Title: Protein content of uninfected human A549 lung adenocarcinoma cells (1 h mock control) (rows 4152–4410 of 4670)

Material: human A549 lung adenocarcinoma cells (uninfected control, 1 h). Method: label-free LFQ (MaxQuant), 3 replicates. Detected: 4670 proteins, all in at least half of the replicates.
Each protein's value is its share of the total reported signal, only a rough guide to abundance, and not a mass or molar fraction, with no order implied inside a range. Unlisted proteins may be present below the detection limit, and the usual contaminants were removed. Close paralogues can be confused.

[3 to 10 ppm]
ADD3 Gamma-adducin
AFG2B ATPase family gene 2 protein homolog B
AGMAT Guanidino acid hydrolase, mitochondrial
ALDH1A2 Retinal dehydrogenase 2
AMIGO2 Amphoterin-induced protein 2
APOBEC3C DNA dC->dU-editing enzyme APOBEC-3C
ARHGAP29 Rho GTPase-activating protein 29
ARHGEF28 Rho guanine nucleotide exchange factor 28
ASF1A Histone chaperone ASF1A
BAAT Bile acid-CoA:amino acid N-acyltransferase
BABAM1 BRISC and BRCA1-A complex member 1
BAG1 BAG family molecular chaperone regulator 1
BCAM Basal cell adhesion molecule
BNIP2/ATCAY BCL2/adenovirus E1B 19 kDa protein-interacting protein 2
BST1 ADP-ribosyl cyclase/cyclic ADP-ribose hydrolase 2
C3orf38 Uncharacterized protein C3orf38
CDC40 Pre-mRNA-processing factor 17
CDK16/CDK14/CDK18/… Cyclin-dependent kinase 16
CHRAC1 Chromatin accessibility complex protein 1
CLDN1 Claudin-1
COG1 Conserved oligomeric Golgi complex subunit 1
COMMD1 COMM domain-containing protein 1
COPS7B COP9 signalosome complex subunit 7b
DAG1 Dystroglycan 1
DCDC2 Doublecortin domain-containing protein 2
DHRS1 Dehydrogenase/reductase SDR family member 1
DHX32 Putative pre-mRNA-splicing factor ATP-dependent RNA helicase DHX32
DHX33 ATP-dependent RNA helicase DHX33
DICER1 Endoribonuclease Dicer
DKK1 Dickkopf-related protein 1
DPM3 Dolichol-phosphate mannosyltransferase subunit 3
EHMT2 Histone-lysine N-methyltransferase EHMT2
EMP3 Epithelial membrane protein 3
EPM2AIP1 EPM2A-interacting protein 1
FBXO30 F-box only protein 30
FEM1B Protein fem-1 homolog B
FERMT1 Fermitin family homolog 1
FNBP1L Formin-binding protein 1-like
FUNDC1 FUN14 domain-containing protein 1
GPRC5B G-protein coupled receptor family C group 5 member B
GSDMD Gasdermin-D
GULP1 PTB domain-containing engulfment adapter protein 1
HDGFL3 Hepatoma-derived growth factor-related protein 3
HIGD1A HIG1 domain family member 1A, mitochondrial
IFT22 Intraflagellar transport protein 22 homolog
IKBKB Inhibitor of nuclear factor kappa-B kinase subunit beta
IL6ST Interleukin-6 receptor subunit beta
INCENP Inner centromere protein
INTS4 Integrator complex subunit 4
ISY1 Pre-mRNA-splicing factor ISY1 homolog
ITM2B Integral membrane protein 2B
KCTD9 BTB/POZ domain-containing protein KCTD9
KIF2C Kinesin-like protein KIF2C
KYAT1 Kynurenine--oxoglutarate transaminase 1
L1RE1 LINE-1 retrotransposable element ORF1 protein
LRRC41 Leucine-rich repeat-containing protein 41
LYSMD2 LysM and putative peptidoglycan-binding domain-containing protein 2
MAPK8 Mitogen-activated protein kinase 8
MAPK9/MAPK10 Mitogen-activated protein kinase 9
MFSD5 Molybdate-anion transporter
MICAL3 [F-actin]-monooxygenase MICAL3
MLLT1 Protein ENL
MOCS2 Molybdopterin synthase catalytic subunit
MPDZ Multiple PDZ domain protein
MRGBP MRG/MORF4L-binding protein
NAGLU Alpha-N-acetylglucosaminidase
NBEAL2 Neurobeachin-like protein 2
NCAPD3 Condensin-2 complex subunit D3
NCAPG2 Condensin-2 complex subunit G2
NCDN Neurochondrin
NDUFAF3 NADH dehydrogenase [ubiquinone] 1 alpha subcomplex assembly factor 3
NDUFB4 NADH dehydrogenase [ubiquinone] 1 beta subcomplex subunit 4
NEU1 Sialidase-1
NKIRAS2 NF-kappa-B inhibitor-interacting Ras-like protein 2
NME7 Nucleoside diphosphate kinase homolog 7
NOPCHAP1 NOP protein chaperone 1
NR2F2/NR2F1 COUP transcription factor 2
NT5DC3 5'-nucleotidase domain-containing protein 3
NUDT16L1 Tudor-interacting repair regulator protein
NUSAP1 Nucleolar and spindle-associated protein 1
OSBPL3 Oxysterol-binding protein-related protein 3
PARG Poly(ADP-ribose) glycohydrolase
PARP2 Poly [ADP-ribose] polymerase 2
PLEKHG3 Pleckstrin homology domain-containing family G member 3
PMS2 Mismatch repair endonuclease PMS2
PNMA2 Paraneoplastic antigen Ma2
POGLUT1 Protein O-glucosyltransferase 1
POLR2K DNA-directed RNA polymerases I, II, and III subunit RPABC4
PPL Periplakin
PPP1R12C Protein phosphatase 1 regulatory subunit 12C
PPP6R2 Serine/threonine-protein phosphatase 6 regulatory subunit 2
PRRC2A Protein PRRC2A
PSMB10 Proteasome subunit beta type-10
PTP4A1 Protein tyrosine phosphatase type IVA 1
PTPRA Receptor-type tyrosine-protein phosphatase alpha
RAB23 Ras-related protein Rab-23
RABGEF1 Rab5 GDP/GTP exchange factor
RAPH1 Ras-associated and pleckstrin homology domains-containing protein 1
REPIN1 DNA-binding protein REPIN1
RNGTT mRNA-capping enzyme
RRP36 Ribosomal RNA processing protein 36 homolog
SCD5 Stearoyl-CoA desaturase 5
SEC14L2 SEC14-like protein 2
SFT2D3 Vesicle transport protein SFT2C
SLAIN2 SLAIN motif-containing protein 2
SLC23A2 Solute carrier family 23 member 2
SLC35F2 Solute carrier family 35 member F2
SMIM26 Small integral membrane protein 26
SPAG1 Sperm-associated antigen 1
SREK1 Splicing regulatory glutamine/lysine-rich protein 1
SRSF4 Serine/arginine-rich splicing factor 4
STK32C Serine/threonine-protein kinase 32C
STX18 Syntaxin-18
TAB1 TGF-beta-activated kinase 1 and MAP3K7-binding protein 1
TBL1X/TBL1Y F-box-like/WD repeat-containing protein TBL1X
TDRKH Tudor and KH domain-containing protein
TLN2 Talin-2
TMEM179B Transmembrane protein 179B
TMEM38B Trimeric intracellular cation channel type B
TMF1 TATA element modulatory factor
TMT1B Thiol S-methyltransferase TMT1B
TRIM24 Transcription intermediary factor 1-alpha
TTC38 Tetratricopeptide repeat protein 38
TYSND1 Peroxisomal leader peptide-processing protease
UBAC2 Ubiquitin-associated domain-containing protein 2
USP36 Ubiquitin carboxyl-terminal hydrolase 36
UXS1 UDP-glucuronic acid decarboxylase 1
VEZF1 Vascular endothelial zinc finger 1
VPS36 Vacuolar protein-sorting-associated protein 36
WDR89 WD repeat-containing protein 89
XPR1 Solute carrier family 53 member 1
XRN1 5'-3' exoribonuclease 1
YES1 Tyrosine-protein kinase Yes
YIPF5 Protein YIPF5
ZFP36L1 mRNA decay activator protein ZFP36L1
ZNF280C Zinc finger protein 280C
ZNRD2 Protein ZNRD2

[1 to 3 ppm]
ABT1 Activator of basal transcription 1
AGPAT1 1-acyl-sn-glycerol-3-phosphate acyltransferase alpha
ARHGAP26 Rho GTPase-activating protein 26
ATG9A Autophagy-related protein 9A
ATP7A Copper-transporting ATPase 1
B4GAT1 Beta-1,4-glucuronyltransferase 1
BAD Bcl2-associated agonist of cell death
BCL10 B-cell lymphoma/leukemia 10
BET1 BET1 homolog
CAPN7 Calpain-7
CCDC50 Coiled-coil domain-containing protein 50
CCDC88A Girdin
CCNH Cyclin-H
CD70 CD70 antigen
CDC34 Ubiquitin-conjugating enzyme E2 R1
CDKAL1 Threonylcarbamoyladenosine tRNA methylthiotransferase
CNOT2 CCR4-NOT transcription complex subunit 2
COG2 Conserved oligomeric Golgi complex subunit 2
COG4 Conserved oligomeric Golgi complex subunit 4
CPEB4 Cytoplasmic polyadenylation element-binding protein 4
CTSS Cathepsin S
CTU2 Cytoplasmic tRNA 2-thiolation protein 2
CWC25 Pre-mRNA-splicing factor CWC25 homolog
DDX3Y ATP-dependent RNA helicase DDX3Y
DERPC Decreased expression in renal and prostate cancer protein
DHPS Deoxyhypusine synthase
DLGAP4 Disks large-associated protein 4
DNASE2 Deoxyribonuclease-2-alpha
DPH1 2-(3-amino-3-carboxypropyl)histidine synthase subunit 1
DSN1 Kinetochore-associated protein DSN1 homolog
EFR3A Protein EFR3 homolog A
ENSA Alpha-endosulfine
FASTKD1 FAST kinase domain-containing protein 1, mitochondrial
FIS1 Mitochondrial fission 1 protein
FOSL2 Fos-related antigen 2
GATM Glycine amidinotransferase, mitochondrial
GNPDA2 Glucosamine-6-phosphate deaminase 2
GORASP1 Golgi reassembly-stacking protein 1
GPATCH1 G patch domain-containing protein 1
GPD1L Glycerol-3-phosphate dehydrogenase 1-like protein
GPR107 Protein GPR107
GUSB Beta-glucuronidase
HPS6 BLOC-2 complex member HPS6
HSDL1 Inactive hydroxysteroid dehydrogenase-like protein 1
HTT Huntingtin
IGFBP7 Insulin-like growth factor-binding protein 7
IRS1 Insulin receptor substrate 1
KAT8 Histone acetyltransferase KAT8
KCTD5 BTB/POZ domain-containing protein KCTD5
LIMA1 LIM domain and actin-binding protein 1
LPIN1 Phosphatidate phosphatase LPIN1
LRCH3 DISP complex protein LRCH3
LRRC20 Leucine-rich repeat-containing protein 20
MAD2L1 Mitotic spindle assembly checkpoint protein MAD2A
MAP3K7 Mitogen-activated protein kinase kinase kinase 7
MARS2 Methionine--tRNA ligase, mitochondrial
MED4 Mediator of RNA polymerase II transcription subunit 4
MFN2 Mitofusin-2
MGAT1 Alpha-1,3-mannosyl-glycoprotein 2-beta-N-acetylglucosaminyltransferase
MICAL2 [F-actin]-monooxygenase MICAL2
MIOS GATOR2 complex protein MIOS
NAA16 N-alpha-acetyltransferase 16, NatA auxiliary subunit
NAA40 N-alpha-acetyltransferase 40
NANP N-acylneuraminate-9-phosphatase
NCK1 SH2/SH3 adapter protein NCK1
NF2 Merlin
NFAT5 Nuclear factor of activated T-cells 5
NKAP/NKAPL NF-kappa-B-activating protein
NT5C3B 7-methylguanosine phosphate-specific 5'-nucleotidase
NUDT19 Acyl-coenzyme A diphosphatase NUDT19
NUDT3 Diphosphoinositol polyphosphate phosphohydrolase 1
OS9 Protein OS-9
OSBPL2 Oxysterol-binding protein-related protein 2
P3H2 Prolyl 3-hydroxylase 2
PDP1 [Pyruvate dehydrogenase [acetyl-transferring]]-phosphatase 1, mitochondrial
PDXP Chronophin
PFDN6 Prefoldin subunit 6
PHKA2 Phosphorylase b kinase regulatory subunit alpha, liver isoform
PHYH Phytanoyl-CoA dioxygenase, peroxisomal
PIK3C3 Phosphatidylinositol 3-kinase catalytic subunit type 3
PLEKHO2 Pleckstrin homology domain-containing family O member 2
PML Protein PML
POP7 Ribonuclease P protein subunit p20
POU2F1/POU2F3/POU2F2 POU domain, class 2, transcription factor 1
PPP1R21 Protein phosphatase 1 regulatory subunit 21
PRAG1 Inactive tyrosine-protein kinase PRAG1
PTP4A2 Protein tyrosine phosphatase type IVA 2
PTPRK Receptor-type tyrosine-protein phosphatase kappa
RAB31/RAB22A Ras-related protein Rab-31
RAD1 Cell cycle checkpoint protein RAD1
RANBP9 Ran-binding protein 9
RBBP6 E3 ubiquitin-protein ligase RBBP6
RBM7 RNA-binding protein 7
REPS1 RalBP1-associated Eps domain-containing protein 1
RNF121 E3 ubiquitin ligase RNF121
RNF25 E3 ubiquitin-protein ligase RNF25
SFXN4 Sideroflexin-4
SLC12A9 Solute carrier family 12 member 9
SLC30A6 Zinc transporter 6
SLX9 Ribosome biogenesis protein SLX9 homolog
SMARCAL1 SWI/SNF-related matrix-associated actin-dependent regulator of chromatin subfamily A-like protein 1
SMN1 Survival motor neuron protein
SPAST Spastin
SPC25 Kinetochore protein Spc25
SRCAP Helicase SRCAP
SRFBP1 Serum response factor-binding protein 1
SS18 Protein SSXT
STAT2 Signal transducer and activator of transcription 2
TGOLN2 Trans-Golgi network integral membrane protein 2
THOC7 THO complex subunit 7
TMEM201 Transmembrane protein 201
TMEM209 Transmembrane protein 209
TOE1 Target of EGR1 protein 1
TRIML2 Probable E3 ubiquitin-protein ligase TRIML2
TSEN15 tRNA-splicing endonuclease subunit Sen15
TSPYL1 Testis-specific Y-encoded-like protein 1
TTI2 TELO2-interacting protein 2
UBL7 Ubiquitin-like protein 7
UNK RING finger protein unkempt homolog
USP16 Ubiquitin carboxyl-terminal hydrolase 16
XYLB Xylulose kinase
ZNF593 Zinc finger protein 593